Uncharacterized protein (LHPP), Gallus gallus

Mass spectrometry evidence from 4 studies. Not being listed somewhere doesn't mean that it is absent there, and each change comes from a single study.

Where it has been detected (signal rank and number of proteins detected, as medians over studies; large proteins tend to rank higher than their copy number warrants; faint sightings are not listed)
  liver | rank 1900 of 5300 (1 study)
  chondrogenic micromass culture | rank 2700 of 5900 (1 study)
  brain | rank 3000 of 6300 (1 study)
  midbrain | rank 3300 of 5800 (1 study)

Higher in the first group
  day 15 vs day 1 of chondrogenic culture, in chondrogenic micromass cultures from chicken embryonic limb bud chondroprogenitor cells: 2-fold (n=3)
  day 6 vs day 1 of chondrogenic culture, in chondrogenic micromass cultures from chicken embryonic limb bud chondroprogenitor cells: 2.5-fold (n=3)